OriC-binding nucleoid-associated protein (cnu), Escherichia coli [P64467]

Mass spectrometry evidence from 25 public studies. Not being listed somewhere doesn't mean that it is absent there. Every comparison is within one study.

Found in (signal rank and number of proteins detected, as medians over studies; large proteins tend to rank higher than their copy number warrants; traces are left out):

* cultured cells (Escherichia coli with Eggerthella lenta) — #850 of 1300 (1 study)
* cultured cells — #1200 of 2100 (21 studies, middle half 980 to 1300)
* biofilm — #1200 of 2400 (1 study)
* cultured cells (Escherichia coli with Escherichia virus T7) — #1400 of 2700 (1 study)

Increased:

* Escherichia coli W3110 Δrha cells carrying a rhamnose-inducible expression vector, grown in LB; periplasmic hGH production (DsbA signal peptide) vs empty vector: 1.7-fold (n=3)
* Escherichia coli W3110 Δrha cells carrying a rhamnose-inducible expression vector, grown in LB; periplasmic hGH production (Hbp signal peptide) vs empty vector: 3.7-fold (n=3)
* Escherichia coli W3110 Δrha cells carrying a rhamnose-inducible expression vector, grown in LB; periplasmic hGH production (OmpA signal peptide) vs empty vector: 2.8-fold (n=3)
* Escherichia coli K-12 MG1655 cells grown in Gutnick minimal medium and nitrogen-starved for 24 h; hfq deletion vs wild type: 2.2-fold (n=3)

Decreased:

* Escherichia coli MG1655 cells grown in LB; dnaKJ deletion vs wild type: 1.6-fold (n=2)
* Escherichia coli K-12 cells; editing-deficient IleRS vs wild-type IleRS, both with clpB deletion and valine added: 1.6-fold (n=4)
* Escherichia coli BW25113 cells grown in Mueller Hinton broth, exponential phase; tolC ybjP double deletion vs wild type, exponential phase: 1.9-fold (n=3)
* soluble fraction of E. coli delta metC cells grown in minimal medium to stationary phase; Resc4 expression vs natural metC expression: 1.5-fold (n=3)